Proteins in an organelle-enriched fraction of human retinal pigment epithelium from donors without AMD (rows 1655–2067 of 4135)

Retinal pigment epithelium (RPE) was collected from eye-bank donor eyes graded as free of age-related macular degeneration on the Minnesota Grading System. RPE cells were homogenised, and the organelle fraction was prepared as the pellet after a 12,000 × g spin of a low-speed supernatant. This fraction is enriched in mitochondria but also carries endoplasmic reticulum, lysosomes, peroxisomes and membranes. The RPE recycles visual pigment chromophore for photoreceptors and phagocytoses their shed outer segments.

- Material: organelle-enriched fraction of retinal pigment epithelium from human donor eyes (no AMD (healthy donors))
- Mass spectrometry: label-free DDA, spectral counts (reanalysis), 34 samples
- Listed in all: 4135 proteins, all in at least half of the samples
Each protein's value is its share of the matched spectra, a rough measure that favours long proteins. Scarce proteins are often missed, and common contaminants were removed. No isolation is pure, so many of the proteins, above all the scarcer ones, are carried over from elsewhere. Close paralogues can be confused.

- Ceruloplasmin (CP) — 0.016%, detected in 32 of 34
- Casein kinase I isoform alpha (CSNK1A1) — 0.016%
- Solute carrier family 35 member F6 (SLC35F6) — 0.016%
- 6-phosphogluconolactonase (PGLS) — 0.016%, detected in 33 of 34
- Transmembrane protein 87A (TMEM87A) — 0.016%
- Sodium/myo-inositol cotransporter (SLC5A3) — 0.016%
- Phosphatidylinositol N-acetylglucosaminyltransferase subunit Q (PIGQ) — 0.016%
- GPI ethanolamine phosphate transferase 1 (PIGN) — 0.016%
- Complement component C9 (C9) — 0.016%, detected in 26 of 34
- Abl interactor 1 (ABI1) — 0.016%
- Homogentisate 1,2-dioxygenase (HGD) — 0.016%, detected in 33 of 34
- BAG family molecular chaperone regulator 3 (BAG3) — 0.016%
- CDP-diacylglycerol--inositol 3-phosphatidyltransferase (CDIPT) — 0.016%
- Sialidase-1 (NEU1) — 0.016%
- Myotubularin-related protein 5 (SBF1) — 0.016%, detected in 32 of 34
- Alpha-1,2-mannosyltransferase ALG9 (ALG9) — 0.016%
- BAG family molecular chaperone regulator 5 (BAG5) — 0.016%
- Synaptojanin-2-binding protein (SYNJ2BP) — 0.016%
- NADP-dependent malic enzyme, mitochondrial (ME3) — 0.016%, detected in 33 of 34
- Protein Aster-C (GRAMD1C) — 0.016%
- 26S proteasome non-ATPase regulatory subunit 6 (PSMD6) — 0.016%
- Protein flightless-1 homolog (FLII) — 0.015%, detected in 33 of 34
- Calcium-binding and coiled-coil domain-containing protein 2 (CALCOCO2) — 0.015%
- Vesicle transport protein SEC20 (BNIP1) — 0.015%
- Septin-7 (SEPTIN7) — 0.015%, detected in 33 of 34
- Cytochrome c oxidase assembly protein COX20, mitochondrial (COX20) — 0.015%
- Small ribosomal subunit protein uS10 (RPS20) — 0.015%
- Adapter SH3BGRL (SH3BGRL) — 0.015%
- BRI3-binding protein (BRI3BP) — 0.015%
- 1-acyl-sn-glycerol-3-phosphate acyltransferase alpha (AGPAT1) — 0.015%
- Alpha-adducin (ADD1) — 0.015%
- Thioredoxin reductase 2, mitochondrial (TXNRD2) — 0.015%
- Lactosylceramide alpha-2,3-sialyltransferase (ST3GAL5) — 0.015%
- NADH-ubiquinone oxidoreductase chain 1 (MT-ND1) — 0.015%
- Mannose-P-dolichol utilization defect 1 protein (MPDU1) — 0.015%
- Large ribosomal subunit protein mL50 (MRPL50) — 0.015%
- Coiled-coil domain-containing protein 28A (CCDC28A) — 0.015%
- F-actin-capping protein subunit alpha-1 (CAPZA1) — 0.015%
- Mitochondrial import inner membrane translocase subunit Tim9 (TIMM9) — 0.015%
- Membralin (TMEM259) — 0.015%
- H/ACA ribonucleoprotein complex subunit DKC1 (DKC1) — 0.015%, detected in 33 of 34
- GTP-binding nuclear protein Ran (RAN) — 0.015%
- PDZ domain-containing protein GIPC1 (GIPC1) — 0.015%
- ER membrane protein complex subunit 4 (EMC4) — 0.015%
- Sialin (SLC17A5) — 0.015%
- Ras-related protein Rab-12 (RAB12) — 0.015%
- DNA topoisomerase 1 (TOP1) — 0.015%
- Peroxisomal ATPase PEX6 (PEX6) — 0.015%
- Transmembrane protein 106B (TMEM106B) — 0.015%
- Dolichyl-diphosphooligosaccharide--protein glycosyltransferase subunit DAD1 (DAD1) — 0.015%
- Protein LRATD2 (LRATD2) — 0.015%
- Eukaryotic translation initiation factor 3 subunit F (EIF3F) — 0.015%, detected in 33 of 34
- Ras-related protein Rab-38 (RAB38) — 0.015%
- Poly(rC)-binding protein 2 (PCBP2) — 0.015%
- Proteasome subunit alpha type-5 (PSMA5) — 0.015%
- Selenoprotein F (SELENOF) — 0.015%
- AP-2 complex subunit sigma (AP2S1) — 0.015%, detected in 33 of 34
- Large ribosomal subunit protein eL43 (RPL37A) — 0.015%
- Sushi domain-containing protein 5 (SUSD5) — 0.015%, detected in 32 of 34
- NADH dehydrogenase [ubiquinone] 1 alpha subcomplex subunit 3 (NDUFA3) — 0.015%
- NADH-ubiquinone oxidoreductase chain 4 (MT-ND4) — 0.015%
- Vacuolar protein sorting-associated protein 26A (VPS26A) — 0.015%
- Diablo IAP-binding mitochondrial protein (DIABLO) — 0.015%, detected in 32 of 34
- (3R)-3-hydroxyacyl-CoA dehydrogenase (HSD17B8) — 0.015%
- Integrin alpha-3 (ITGA3) — 0.015%
- Beta-centractin (ACTR1B) — 0.015%
- Tissue factor (F3) — 0.015%
- Small ribosomal subunit protein uS19 (RPS15) — 0.015%
- Trafficking protein particle complex subunit 6B (TRAPPC6B) — 0.015%
- Potassium voltage-gated channel subfamily KQT member 4 (KCNQ4) — 0.015%
- Required for meiotic nuclear division protein 1 homolog (RMND1) — 0.015%
- Oxysterol-binding protein-related protein 10 (OSBPL10) — 0.015%
- Alpha-mannosidase 2x (MAN2A2) — 0.015%, detected in 33 of 34
- Lysophosphatidylcholine acyltransferase 1 (LPCAT1) — 0.015%
- PDZ domain-containing protein 8 (PDZD8) — 0.015%
- Bifunctional phosphoribosylaminoimidazole carboxylase/phosphoribosylaminoimidazole succinocarboxamide synthetase (PAICS) — 0.015%, detected in 32 of 34
- Protein unc-119 homolog A (UNC119) — 0.015%
- Protein phosphatase 1B (PPM1B) — 0.015%, detected in 33 of 34
- Transmembrane 9 superfamily member 1 (TM9SF1) — 0.015%
- NADH dehydrogenase [ubiquinone] 1 beta subcomplex subunit 3 (NDUFB3) — 0.015%
- Membrane cofactor protein (CD46) — 0.015%
- Ergosterol biosynthetic protein 28 homolog (ERG28) — 0.015%
- Hepatocyte growth factor-regulated tyrosine kinase substrate (HGS) — 0.015%
- Cofilin-2 (CFL2) — 0.015%
- Small ribosomal subunit protein eS6 (RPS6) — 0.015%
- CD276 antigen (CD276) — 0.015%
- Aladin (AAAS) — 0.015%
- Core histone macro-H2A.1 (MACROH2A1) — 0.015%, detected in 33 of 34
- Thyroid receptor-interacting protein 6 (TRIP6) — 0.015%, detected in 33 of 34
- Procollagen-lysine,2-oxoglutarate 5-dioxygenase 2 (PLOD2) — 0.015%, detected in 30 of 34
- Transaldolase (TALDO1) — 0.015%, detected in 33 of 34
- Choline/ethanolamine transporter FLVCR2 (FLVCR2) — 0.015%
- Solute carrier family 35 member E1 (SLC35E1) — 0.015%
- CD63 antigen (CD63) — 0.015%
- Transmembrane protein 98 (TMEM98) — 0.015%
- Calcium load-activated calcium channel (TMCO1) — 0.015%
- Nectin-2 (NECTIN2) — 0.015%
- Sorting nexin-19 (SNX19) — 0.015%
- Acyl-coenzyme A thioesterase MBLAC2 (MBLAC2) — 0.015%
- Ubiquitin-conjugating enzyme E2 G2 (UBE2G2) — 0.015%
- Tubulin--tyrosine ligase-like protein 12 (TTLL12) — 0.015%, detected in 32 of 34
- Lactoylglutathione lyase (GLO1) — 0.015%
- Interferon-induced, double-stranded RNA-activated protein kinase (EIF2AK2) — 0.015%
- Protein adenylyltransferase FICD (FICD) — 0.015%, detected in 33 of 34
- Serine hydroxymethyltransferase, cytosolic (SHMT1) — 0.015%, detected in 33 of 34
- Sodium/hydrogen exchanger 6 (SLC9A6) — 0.015%
- Lysosomal alpha-mannosidase (MAN2B1) — 0.015%
- Caprin-1 (CAPRIN1) — 0.014%, detected in 32 of 34
- Eukaryotic translation elongation factor 1 epsilon-1 (EEF1E1) — 0.014%
- Protein phosphatase 1 regulatory subunit 7 (PPP1R7) — 0.014%
- GPI-anchor transamidase (PIGK) — 0.014%
- 14-3-3 protein beta/alpha (YWHAB) — 0.014%
- NADH dehydrogenase [ubiquinone] 1 alpha subcomplex assembly factor 2 (NDUFAF2) — 0.014%
- Mitochondrial glutamate carrier 1 (SLC25A22) — 0.014%
- DnaJ homolog subfamily C member 25 (DNAJC25) — 0.014%
- Alpha-N-acetylgalactosaminidase (NAGA) — 0.014%
- Golgi-associated plant pathogenesis-related protein 1 (GLIPR2) — 0.014%
- Rootletin (CROCC) — 0.014%
- Stalled ribosome sensor GCN1 (GCN1) — 0.014%, detected in 33 of 34
- Adenosine 5'-monophosphoramidase HINT1 (HINT1) — 0.014%, detected in 32 of 34
- Sodium-dependent phosphate transporter 2 (SLC20A2) — 0.014%
- Secretory carrier-associated membrane protein 4 (SCAMP4) — 0.014%
- Protein wntless homolog (WLS) — 0.014%
- Cadherin-related family member 5 (CDHR5) — 0.014%
- Nucleoporin SEH1 (SEH1L) — 0.014%
- Osteopetrosis-associated transmembrane protein 1 (OSTM1) — 0.014%
- Glutamate dehydrogenase 2, mitochondrial (GLUD2) — 0.014%, detected in 30 of 34
- Mitochondrial import inner membrane translocase subunit Tim10 B (TIMM10B) — 0.014%, detected in 33 of 34
- RNA-binding protein Musashi homolog 1 (MSI1) — 0.014%
- Cytochrome P450 4F11 (CYP4F11) — 0.014%, detected in 27 of 34
- Small ribosomal subunit protein uS7m (MRPS7) — 0.014%
- Eukaryotic translation initiation factor 2 subunit 1 (EIF2S1) — 0.014%, detected in 33 of 34
- Vesicle transport protein GOT1B (GOLT1B) — 0.014%
- 14-3-3 protein eta (YWHAH) — 0.014%
- Evolutionarily conserved signaling intermediate in Toll pathway, mitochondrial (ECSIT) — 0.014%
- Zinc transporter ZIP6 (SLC39A6) — 0.014%
- Trafficking protein particle complex subunit 3 (TRAPPC3) — 0.014%
- Signal transducing adapter molecule 1 (STAM) — 0.014%
- Protein FAM234A (FAM234A) — 0.014%
- Lysocardiolipin acyltransferase 1 (LCLAT1) — 0.014%
- Superkiller complex protein 8 (SKIC8) — 0.014%
- Cullin-9 (CUL9) — 0.014%, detected in 31 of 34
- Solute carrier organic anion transporter family member 1A2 (SLCO1A2) — 0.014%
- Probable arginine--tRNA ligase, mitochondrial (RARS2) — 0.014%
- Calcium/calmodulin-dependent protein kinase type II subunit gamma (CAMK2G) — 0.014%
- Polyprenol dehydrogenase (DHRSX) — 0.014%, detected in 33 of 34
- Polyamine-transporting ATPase 13A3 (ATP13A3) — 0.014%, detected in 33 of 34
- Transmembrane protein 214 (TMEM214) — 0.014%, detected in 32 of 34
- Dolichyl pyrophosphate Man9GlcNAc2 alpha-1,3-glucosyltransferase (ALG6) — 0.014%
- E3 ubiquitin-protein ligase TRIM4 (TRIM4) — 0.014%
- Tetratricopeptide repeat protein 7B (TTC7B) — 0.014%, detected in 33 of 34
- Mineralization regulator ANKH (ANKH) — 0.014%
- Large ribosomal subunit protein uL15 (RPL27A) — 0.014%
- Very low-density lipoprotein receptor (VLDLR) — 0.014%, detected in 33 of 34
- Signal transducer and activator of transcription 1-alpha/beta (STAT1) — 0.014%, detected in 30 of 34
- Dehydrogenase/reductase SDR family member 6 (BDH2) — 0.014%
- Nuclear protein localization protein 4 homolog (NPLOC4) — 0.014%, detected in 33 of 34
- Cathepsin Z (CTSZ) — 0.014%, detected in 33 of 34
- Glycine--tRNA ligase (GARS1) — 0.014%
- Mitochondrial basic amino acids transporter (SLC25A29) — 0.014%
- Sodium- and chloride-dependent glycine transporter 1 (SLC6A9) — 0.014%
- SLC35A4 upstream open reading frame protein (SLC35A4) — 0.014%
- Vacuolar protein sorting-associated protein 28 homolog (VPS28) — 0.014%
- Serine/threonine-protein kinase A-Raf (ARAF) — 0.014%, detected in 33 of 34
- Matrix metalloproteinase-15 (MMP15) — 0.014%, detected in 33 of 34
- Transmembrane protein 132A (TMEM132A) — 0.014%, detected in 32 of 34
- C-Jun-amino-terminal kinase-interacting protein 4 (SPAG9) — 0.014%
- Large proline-rich protein BAG6 (BAG6) — 0.014%, detected in 32 of 34
- Reticulon-3 (RTN3) — 0.014%
- Alpha-1-syntrophin (SNTA1) — 0.014%
- Protein Hook homolog 1 (HOOK1) — 0.014%, detected in 32 of 34
- AH receptor-interacting protein (AIP) — 0.014%
- Heat shock factor-binding protein 1 (HSBP1) — 0.014%
- Large ribosomal subunit protein uL1m (MRPL1) — 0.014%
- Dynamin-1-like protein (DNM1L) — 0.014%
- CD81 antigen (CD81) — 0.014%
- Threonine--tRNA ligase, mitochondrial (TARS2) — 0.014%
- Kinesin light chain 1 (KLC1) — 0.014%
- Ankyrin repeat and MYND domain-containing protein 2 (ANKMY2) — 0.014%, detected in 33 of 34
- Ankyrin-1 (ANK1) — 0.014%, detected in 32 of 34
- Large ribosomal subunit protein mL64 (GADD45GIP1) — 0.014%
- Nucleolar transcription factor 1 (UBTF) — 0.014%
- Kinesin-like protein KIF1A (KIF1A) — 0.014%
- SERPINE1 mRNA-binding protein 1 (SERBP1) — 0.014%, detected in 29 of 34
- ATP-binding cassette sub-family D member 1 (ABCD1) — 0.013%, detected in 33 of 34
- ELAV-like protein 1 (ELAVL1) — 0.013%
- Sulfhydryl oxidase 1 (QSOX1) — 0.013%, detected in 33 of 34
- Actin, cytoplasmic 2 (ACTG1) — 0.013%
- Voltage-gated hydrogen channel 1 (HVCN1) — 0.013%
- Glycylpeptide N-tetradecanoyltransferase 1 (NMT1) — 0.013%
- Transmembrane protein 168 (TMEM168) — 0.013%
- 1-acyl-sn-glycerol-3-phosphate acyltransferase epsilon (AGPAT5) — 0.013%
- Tuberin (TSC2) — 0.013%, detected in 31 of 34
- ADP-ribose glycohydrolase MACROD1 (MACROD1) — 0.013%, detected in 32 of 34
- Multiple epidermal growth factor-like domains protein 9 (MEGF9) — 0.013%
- Dehydrogenase/reductase SDR family member 7 (DHRS7) — 0.013%
- Ral GTPase-activating protein subunit beta (RALGAPB) — 0.013%, detected in 32 of 34
- Small ribosomal subunit protein eS17 (RPS17) — 0.013%
- Large ribosomal subunit protein uL5 (RPL11) — 0.013%
- Phosphatidylinositol 4-phosphate 3-kinase C2 domain-containing subunit alpha (PIK3C2A) — 0.013%, detected in 32 of 34
- Methylsterol monooxygenase 1 (MSMO1) — 0.013%
- Cyclin-dependent kinase 5 (CDK5) — 0.013%
- NAD(P)H-hydrate epimerase (NAXE) — 0.013%
- Large ribosomal subunit protein mL45 (MRPL45) — 0.013%, detected in 33 of 34
- Vacuolar protein sorting-associated protein 29 (VPS29) — 0.013%
- Cytochrome c oxidase subunit NDUFA4 (NDUFA4) — 0.013%
- Rho-related GTP-binding protein RhoB (RHOB) — 0.013%
- Thioredoxin-like protein 1 (TXNL1) — 0.013%
- 26S proteasome non-ATPase regulatory subunit 7 (PSMD7) — 0.013%
- NF-X1-type zinc finger protein NFXL1 (NFXL1) — 0.013%
- Flavin reductase (NADPH) (BLVRB) — 0.013%
- CD99 antigen-like protein 2 (CD99L2) — 0.013%, detected in 33 of 34
- Protein C1orf43 (C1orf43) — 0.013%
- Isopentenyl-diphosphate Delta-isomerase 1 (IDI1) — 0.013%
- Nucleosome assembly protein 1-like 1 (NAP1L1) — 0.013%
- Dystrobrevin beta (DTNB) — 0.013%
- Sulfite oxidase, mitochondrial (SUOX) — 0.013%, detected in 32 of 34
- Plastin-1 (PLS1) — 0.013%, detected in 30 of 34
- Mitochondrial import inner membrane translocase subunit Tim10 (TIMM10) — 0.013%
- Zinc transporter SLC39A7 (SLC39A7) — 0.013%
- Sorting nexin-4 (SNX4) — 0.013%
- Centromere protein V (CENPV) — 0.013%, detected in 33 of 34
- Ankyrin repeat and KH domain-containing protein 1 (ANKHD1) — 0.013%
- Signal transducer and activator of transcription 2 (STAT2) — 0.013%
- Protein-tyrosine kinase 2-beta (PTK2B) — 0.013%, detected in 31 of 34
- Proton-transporting V-type ATPase complex assembly regulator TMEM9 (TMEM9) — 0.013%
- Dual specificity mitogen-activated protein kinase kinase 1 (MAP2K1) — 0.013%, detected in 33 of 34
- Volume-regulated anion channel subunit LRRC8C (LRRC8C) — 0.013%, detected in 31 of 34
- Trimeric intracellular cation channel type B (TMEM38B) — 0.013%, detected in 33 of 34
- Oligodendrocyte-myelin glycoprotein (OMG) — 0.013%
- Recoverin (RCVRN) — 0.013%, detected in 33 of 34
- Voltage-gated monoatomic cation channel TMEM109 (TMEM109) — 0.013%
- Tight junction protein 2 (TJP2) — 0.013%
- Neuron navigator 3 (NAV3) — 0.013%, detected in 28 of 34
- Peroxisomal membrane protein 11C (PEX11G) — 0.013%
- Eukaryotic translation initiation factor 2 subunit 2 (EIF2S2) — 0.013%, detected in 33 of 34
- Transmembrane emp24 domain-containing protein 1 (TMED1) — 0.013%
- Astrocytic phosphoprotein PEA-15 (PEA15) — 0.013%, detected in 31 of 34
- ATP-binding cassette sub-family F member 2 (ABCF2) — 0.013%, detected in 31 of 34
- Ras-related protein Rap-1A (RAP1A) — 0.013%
- Transmembrane protein 72 (TMEM72) — 0.013%
- B box and SPRY domain-containing protein (BSPRY) — 0.013%, detected in 32 of 34
- BAG family molecular chaperone regulator 2 (BAG2) — 0.013%, detected in 33 of 34
- Lysophospholipase D GDPD1 (GDPD1) — 0.013%
- Heterogeneous nuclear ribonucleoprotein H2 (HNRNPH2) — 0.013%
- Regulator of MON1-CCZ1 complex (RMC1) — 0.013%
- Tryptophan--tRNA ligase, cytoplasmic (WARS1) — 0.013%, detected in 30 of 34
- Twinfilin-2 (TWF2) — 0.013%
- Arylsulfatase B (ARSB) — 0.013%
- cAMP-dependent protein kinase type I-alpha regulatory subunit (PRKAR1A) — 0.013%, detected in 32 of 34
- Ral GTPase-activating protein subunit alpha-1 (RALGAPA1) — 0.013%, detected in 33 of 34
- Translation initiation factor IF-2, mitochondrial (MTIF2) — 0.013%, detected in 33 of 34
- Large ribosomal subunit protein eL31 (RPL31) — 0.013%
- Synaptosomal-associated protein 23 (SNAP23) — 0.013%
- Atlastin-2 (ATL2) — 0.013%
- Protein FAM3C (FAM3C) — 0.013%
- Plasminogen receptor (KT) (PLGRKT) — 0.013%
- Centrosomal protein CCDC61 (CCDC61) — 0.013%
- Sterol regulatory element-binding protein cleavage-activating protein (SCAP) — 0.013%
- Leucine--tRNA ligase, mitochondrial (LARS2) — 0.013%, detected in 33 of 34
- Sphingosine-1-phosphate lyase 1 (SGPL1) — 0.013%
- Cytochrome c oxidase subunit 7A2-like, mitochondrial (COX7A2L) — 0.013%
- Iron-sulfur cluster transfer protein NUBPL (NUBPL) — 0.013%
- Protein kinase C and casein kinase substrate in neurons protein 3 (PACSIN3) — 0.013%, detected in 32 of 34
- FK506-binding protein 15 (FKBP15) — 0.013%
- Charged multivesicular body protein 4b (CHMP4B) — 0.013%
- Histone H3.1 (H3C1) — 0.013%
- Histone H2A type 1-B/E (H2AC4) — 0.013%
- Large ribosomal subunit protein eL19 (RPL19) — 0.013%
- Acyl-CoA-binding protein (DBI) — 0.012%
- Small ribosomal subunit protein mS25 (MRPS25) — 0.012%
- S-formylglutathione hydrolase (ESD) — 0.012%, detected in 33 of 34
- HLA class I histocompatibility antigen, C alpha chain (HLA-C) — 0.012%
- Large ribosomal subunit protein bL17m (MRPL17) — 0.012%
- rRNA 2'-O-methyltransferase fibrillarin (FBL) — 0.012%, detected in 31 of 34
- P2X purinoceptor 4 (P2RX4) — 0.012%
- Cysteine and glycine-rich protein 1 (CSRP1) — 0.012%, detected in 33 of 34
- Enhancer of mRNA-decapping protein 4 (EDC4) — 0.012%, detected in 30 of 34
- Solute carrier family 25 member 35 (SLC25A35) — 0.012%
- Branched-chain alpha-ketoacid dehydrogenase kinase (BCKDK) — 0.012%
- Cytoplasmic dynein 1 intermediate chain 1 (DYNC1I1) — 0.012%, detected in 32 of 34
- Profilin-1 (PFN1) — 0.012%
- Polyadenylate-binding protein 4 (PABPC4) — 0.012%, detected in 33 of 34
- Kinase D-interacting substrate of 220 kDa (KIDINS220) — 0.012%
- Serine incorporator 1 (SERINC1) — 0.012%
- Transcription intermediary factor 1-beta (TRIM28) — 0.012%, detected in 33 of 34
- 26S proteasome non-ATPase regulatory subunit 9 (PSMD9) — 0.012%
- Extracellular superoxide dismutase [Cu-Zn] (SOD3) — 0.012%
- Tropomyosin alpha-3 chain (TPM3) — 0.012%, detected in 32 of 34
- Large ribosomal subunit protein bL21m (MRPL21) — 0.012%, detected in 33 of 34
- Carbonic anhydrase 5B, mitochondrial (CA5B) — 0.012%
- Pyruvate dehydrogenase protein X component, mitochondrial (PDHX) — 0.012%
- Coronin-1C (CORO1C) — 0.012%, detected in 33 of 34
- Far upstream element-binding protein 3 (FUBP3) — 0.012%, detected in 32 of 34
- COP9 signalosome complex subunit 4 (COPS4) — 0.012%, detected in 33 of 34
- Ras-related protein Rab-3D (RAB3D) — 0.012%
- Solute carrier family 12 member 7 (SLC12A7) — 0.012%
- Band 4.1-like protein 5 (EPB41L5) — 0.012%
- Junction plakoglobin (JUP) — 0.012%, detected in 31 of 34
- Mitochondrial glutathione transporter SLC25A40 (SLC25A40) — 0.012%
- Sigma non-opioid intracellular receptor 1 (SIGMAR1) — 0.012%
- Eukaryotic translation initiation factor 5B (EIF5B) — 0.012%
- Glutathione hydrolase 1 proenzyme (GGT1) — 0.012%
- Integral membrane protein 2C (ITM2C) — 0.012%
- Syntaxin-16 (STX16) — 0.012%
- Trafficking protein particle complex subunit 5 (TRAPPC5) — 0.012%
- Maspardin (SPG21) — 0.012%
- Ras-related protein R-Ras2 (RRAS2) — 0.012%, detected in 33 of 34
- Signal peptidase complex catalytic subunit SEC11C (SEC11C) — 0.012%
- Tapasin-related protein (TAPBPL) — 0.012%, detected in 33 of 34
- Heparan sulfate 2-O-sulfotransferase 1 (HS2ST1) — 0.012%
- Cullin-associated NEDD8-dissociated protein 2 (CAND2) — 0.012%, detected in 31 of 34
- Unconventional myosin-Vc (MYO5C) — 0.012%, detected in 32 of 34
- TBC1 domain family member 10A (TBC1D10A) — 0.012%, detected in 33 of 34
- Rhomboid-related protein 4 (RHBDD1) — 0.012%
- ATP-binding cassette sub-family F member 3 (ABCF3) — 0.012%, detected in 33 of 34
- Rab-3A-interacting protein (RAB3IP) — 0.012%
- Regulatory-associated protein of mTOR (RPTOR) — 0.012%
- FUN14 domain-containing protein 2 (FUNDC2) — 0.012%
- Asparaginyl-tRNA synthetase (NARS2) — 0.012%, detected in 33 of 34
- Exocyst complex component 4 (EXOC4) — 0.012%, detected in 32 of 34
- Ubiquitin carboxyl-terminal hydrolase isozyme L1 (UCHL1) — 0.012%, detected in 29 of 34
- ADP-ribosylation factor-like protein 3 (ARL3) — 0.012%
- Fatty acid desaturase 3 (FADS3) — 0.012%, detected in 33 of 34
- Double-stranded RNA-binding protein Staufen homolog 1 (STAU1) — 0.012%, detected in 33 of 34
- Stearoyl-CoA desaturase (SCD) — 0.012%, detected in 32 of 34
- Ribosome-releasing factor 2, mitochondrial (GFM2) — 0.012%, detected in 33 of 34
- Ubiquitin carboxyl-terminal hydrolase MINDY-1 (MINDY1) — 0.012%
- Tartrate-resistant acid phosphatase type 5 (ACP5) — 0.012%
- Trafficking protein particle complex subunit 1 (TRAPPC1) — 0.012%
- Platelet-activating factor acetylhydrolase 2, cytoplasmic (PAFAH2) — 0.012%
- Cytochrome b-c1 complex subunit 9 (UQCR10) — 0.012%
- Glycerol-3-phosphate acyltransferase 4 (GPAT4) — 0.012%
- Golgi integral membrane protein 4 (GOLIM4) — 0.012%
- Serine/threonine-protein kinase 11-interacting protein (STK11IP) — 0.012%
- Integral membrane protein GPR180 (GPR180) — 0.012%
- Putative divalent cation/proton antiporter TMEM165 (TMEM165) — 0.012%, detected in 33 of 34
- Plasma protease C1 inhibitor (SERPING1) — 0.012%
- Microtubule-associated protein 1B (MAP1B) — 0.012%, detected in 29 of 34
- Beta-2-microglobulin (B2M) — 0.012%
- Adenosine 3'-phospho 5'-phosphosulfate transporter 1 (SLC35B2) — 0.012%
- Apoptosis-stimulating of p53 protein 2 (TP53BP2) — 0.012%
- Tudor and KH domain-containing protein (TDRKH) — 0.012%, detected in 32 of 34
- ER membrane protein complex subunit 5 (MMGT1) — 0.012%
- Biotinidase (BTD) — 0.012%, detected in 32 of 34
- Bridge-like lipid transfer protein family member 2 (BLTP2) — 0.012%
- Ubiquitin-conjugating enzyme E2 N (UBE2N) — 0.012%
- Ras-related protein Rab-7L1 (RAB29) — 0.012%
- Prostaglandin reductase 3 (PTGR3) — 0.012%
- ATP synthase F(1) complex subunit delta, mitochondrial (ATP5F1D) — 0.012%
- Calcium/calmodulin-dependent protein kinase type II subunit delta (CAMK2D) — 0.012%
- Endophilin-B1 (SH3GLB1) — 0.012%, detected in 33 of 34
- Basal cell adhesion molecule (BCAM) — 0.012%, detected in 30 of 34
- Aminomethyltransferase, mitochondrial (AMT) — 0.012%, detected in 33 of 34
- Proteasome activator complex subunit 1 (PSME1) — 0.012%, detected in 29 of 34
- Importin-9 (IPO9) — 0.012%
- Serine/arginine-rich splicing factor 1 (SRSF1) — 0.012%, detected in 32 of 34
- Cytochrome c oxidase subunit 6A1, mitochondrial (COX6A1) — 0.012%
- ATP-binding cassette sub-family E member 1 (ABCE1) — 0.012%
- CD9 antigen (CD9) — 0.012%
- Ragulator complex protein LAMTOR4 (LAMTOR4) — 0.012%
- Rho-related BTB domain-containing protein 3 (RHOBTB3) — 0.012%, detected in 33 of 34
- GPI alpha-1,4-mannosyltransferase I, stabilizing subunit (PIGX) — 0.012%
- SPARC-related modular calcium-binding protein 2 (SMOC2) — 0.012%, detected in 32 of 34
- Epsin-1 (EPN1) — 0.012%, detected in 33 of 34
- Golgi resident protein GCP60 (ACBD3) — 0.012%, detected in 30 of 34
- Vacuolar protein sorting-associated protein 11 homolog (VPS11) — 0.012%, detected in 32 of 34
- GPI-anchor transamidase component GPAA1 (GPAA1) — 0.012%
- Cell cycle progression protein 1 (CCPG1) — 0.012%
- Large ribosomal subunit protein eL28 (RPL28) — 0.012%
- Sorbitol dehydrogenase (SORD) — 0.012%, detected in 30 of 34
- Transmembrane protein 70, mitochondrial (TMEM70) — 0.012%
- 2-oxoglutarate and iron-dependent oxygenase domain-containing protein 3 (OGFOD3) — 0.012%
- Protrudin (ZFYVE27) — 0.012%
- Bone morphogenetic protein 7 (BMP7) — 0.012%
- ER membrane protein complex subunit 9 (EMC9) — 0.012%, detected in 32 of 34
- DnaJ homolog subfamily B member 1 (DNAJB1) — 0.012%, detected in 33 of 34
- Retinol-binding protein 4 (RBP4) — 0.012%
- Glycine cleavage system H protein, mitochondrial (GCSH) — 0.011%
- Pleckstrin homology domain-containing family A member 2 (PLEKHA2) — 0.011%
- Tapasin (TAPBP) — 0.011%, detected in 32 of 34
- Proteasomal ubiquitin receptor ADRM1 (ADRM1) — 0.011%
- Ras GTPase-activating protein 1 (RASA1) — 0.011%
- c-Myc-binding protein (MYCBP) — 0.011%, detected in 33 of 34
- Small ribosomal subunit protein eS25 (RPS25) — 0.011%
- Tumor protein D54 (TPD52L2) — 0.011%
- WASH complex subunit 2C (WASHC2C) — 0.011%, detected in 31 of 34
- UMP-CMP kinase (CMPK1) — 0.011%, detected in 32 of 34
- Tyrosine-protein phosphatase non-receptor type substrate 1 (SIRPA) — 0.011%
- Plasma membrane calcium-transporting ATPase 4 (ATP2B4) — 0.011%, detected in 33 of 34
- TRAF-type zinc finger domain-containing protein 1 (TRAFD1) — 0.011%, detected in 31 of 34
- Putative protein-lysine deacylase ABHD14B (ABHD14B) — 0.011%, detected in 32 of 34
- GTPase-activating protein and VPS9 domain-containing protein 1 (GAPVD1) — 0.011%, detected in 32 of 34
- Desmoplakin (DSP) — 0.011%, detected in 28 of 34
- Vacuolar protein sorting-associated protein 26C (VPS26C) — 0.011%
- NAD-dependent malic enzyme, mitochondrial (ME2) — 0.011%, detected in 29 of 34
- Isochorismatase domain-containing protein 2 (ISOC2) — 0.011%
- Neuromodulin (GAP43) — 0.011%, detected in 32 of 34
- Trans-Golgi network integral membrane protein 2 (TGOLN2) — 0.011%
- Ubiquitin thioesterase OTUB1 (OTUB1) — 0.011%, detected in 32 of 34
- Delta(24)-sterol reductase (DHCR24) — 0.011%
- Rod cGMP-specific 3',5'-cyclic phosphodiesterase subunit beta (PDE6B) — 0.011%, detected in 33 of 34
- Nuclear pore complex protein Nup93 (NUP93) — 0.011%, detected in 30 of 34
- Integrin alpha-7 (ITGA7) — 0.011%, detected in 33 of 34
- Lysozyme C (LYZ) — 0.011%
- Ceramide synthase 1 (CERS1) — 0.011%
- Phosphatidate cytidylyltransferase, mitochondrial (TAMM41) — 0.011%
- Heme A synthase COX15 (COX15) — 0.011%
- HLA class II histocompatibility antigen, DR alpha chain (HLA-DRA) — 0.011%, detected in 30 of 34
- 26S proteasome non-ATPase regulatory subunit 13 (PSMD13) — 0.011%, detected in 33 of 34
- Heat shock protein beta-8 (HSPB8) — 0.011%
- SRA stem-loop-interacting RNA-binding protein, mitochondrial (SLIRP) — 0.011%
- ATP-citrate synthase (ACLY) — 0.011%, detected in 33 of 34